C3 – Complement C3, Cavia porcellus

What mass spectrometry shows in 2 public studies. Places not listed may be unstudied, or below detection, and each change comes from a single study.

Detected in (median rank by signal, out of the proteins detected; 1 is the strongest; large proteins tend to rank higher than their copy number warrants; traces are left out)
choroid; rank 52 of 6700 (1 study)
sclera; rank 87 of 6100 (1 study)
cochlea; rank 64 of 1300 (1 study)
retina; rank 1700 of 6600 (1 study)